**ITGB3BP (Centromere protein R) in Homo sapiens**

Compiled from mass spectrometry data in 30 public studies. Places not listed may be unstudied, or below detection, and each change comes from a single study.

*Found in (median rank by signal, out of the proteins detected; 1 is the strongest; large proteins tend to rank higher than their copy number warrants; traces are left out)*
- LP-1 cells [#790 of 8100 (1 study)]
- OPM-2 cells [#1000 of 8100 (1 study)]
- MOLT-4 cells [#3800 of 6100 (1 study)]
- HCT116 cells [#5600 of 11000 (1 study)]
- Jurkat cells [#4800 of 7600 (2 studies, 4700 to 4800)]
- HEK293 cells [#5300 of 9000 (2 studies, 4300 to 6400)]
- HEK293T cells [#4900 of 7600 (5 studies, 4400 to 5200)]
- HMC3 cells [#5200 of 8200 (1 study)]
- T-REx-293 cells [#5700 of 8900 (1 study)]
- HEK293 Flp-In cells [#5800 of 8400 (1 study)]
- Merkel cell carcinoma xenograft tumor (Homo sapiens with Mus musculus) [#6500 of 11000 (1 study)]
- MDA-MB-468 cells [#7000 of 11000 (1 study)]

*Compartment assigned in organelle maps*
- nucleus [NCI-H1975 cells, NCI-H2009 cells, NCI-H727 cells, HEK293 cells]
- nucleus, including nucleolus [HCC827 cells, NCI-H322 cells, U251 cells]

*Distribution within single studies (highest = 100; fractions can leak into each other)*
- CAL-51 cells 100, HCC1143 cells 88, MCF7 cells 69, SUM149PT cells 65, down to HCC38 cells 38

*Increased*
- MG132 vs DMSO in complete medium [human HEK293T cells]: 2.2-fold (n=4)
- MG132 vs DMSO in cysteine-free medium [human HEK293T cells]: 4.2-fold (n=4)
- day 11 vs day 7 of culture [human hematopoietic stem cells cultured ex vivo]: quantified only in Day 11 (n=4)
- 8 uM Bortezomib (4 h) vs untreated, proliferative cells [human IMR90 lung fibroblasts]: quantified only in Prolif. + Bortezomib (n=4)
- squamous cell carcinoma vs adenocarcinoma [early-stage non-small cell lung cancer tumours]: 1.7-fold (n=32)
- large cell carcinoma vs adenocarcinoma [early-stage non-small cell lung cancer tumours]: 1.6-fold (n=22)
- large cell neuroendocrine carcinoma vs adenocarcinoma [early-stage non-small cell lung cancer tumours]: 2.7-fold (n=10)
- vvDD-IL15 vaccinia virus infection vs mock [human PANC-1 pancreatic carcinoma cells]: 1.6-fold (n=4)
- vvDD-IL2 vaccinia virus infection vs mock [human PANC-1 pancreatic carcinoma cells]: 1.4-fold (n=4)
- temozolomide for 3 days vs untreated [human U251 glioblastoma cells under continuous temozolomide treatment]: 1.7-fold (n=5)
- temozolomide for 6 days vs untreated [human U251 glioblastoma cells under continuous temozolomide treatment]: 2.4-fold (n=5)

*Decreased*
- acetaminophen vs DMSO vehicle [human HepG2 hepatoma cells]: 2.6-fold (n=3)
- diclofenac vs DMSO vehicle [human HepG2 hepatoma cells]: 2.4-fold (n=3)
- day 4 vs day 0 of neuronal differentiation [H9 human embryonic stem cells differentiating into induced neurons by NGN2 induction]: 1.4-fold (n=2)
- day 6 vs day 0 of neuronal differentiation [H9 human embryonic stem cells differentiating into induced neurons by NGN2 induction]: 1.3-fold (n=2)
- day 8 vs day 0 of neuronal differentiation [H9 human embryonic stem cells differentiating into induced neurons by NGN2 induction]: 1.6-fold (n=2)
- day 10 vs day 0 of neuronal differentiation [H9 human embryonic stem cells differentiating into induced neurons by NGN2 induction]: 1.6-fold (n=2)
- day 12 vs day 0 of neuronal differentiation [H9 human embryonic stem cells differentiating into induced neurons by NGN2 induction]: 1.7-fold (n=2)
- day 7 of neuronal induction vs undifferentiated iPSCs [human iPSC-derived cells carrying doxycycline-inducible NGN2, cultured feeder-free]: quantified only in iPSC (n=3)
- day 14 of neuronal induction vs undifferentiated iPSCs [human iPSC-derived cells carrying doxycycline-inducible NGN2, cultured feeder-free]: quantified only in iPSC (n=3)
- palbociclib (24 h) vs DMSO [human MM.1S multiple myeloma cells]: 1.3-fold (n=2)
- IFN-γ (24 h) vs no IFN-γ, both with PTP4A1 siRNA [human NCI-H1944 lung adenocarcinoma cells]: 1.3-fold (n=3)
- IFN-γ (48 h) vs no IFN-γ, both with PTP4A1 siRNA [human NCI-H1944 lung adenocarcinoma cells]: 1.4-fold (n=3)
- differentiation for 10 days vs undifferentiated, wild type [human SH-SY5Y neuroblastoma cells]: quantified only in WT undifferentiated (n=3)

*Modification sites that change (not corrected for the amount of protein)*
- S60 phosphorylation (Q13352): 30 min anti-IgM stimulation vs unstimulated, both with DMSO solvent [human BL-2 Burkitt lymphoma cells]: 2.1-fold lower (n=2)
- S60 phosphorylation (Q13352): vvDD-IL2 vaccinia virus infection vs mock [human PANC-1 pancreatic carcinoma cells]: 1.6-fold lower (n=4)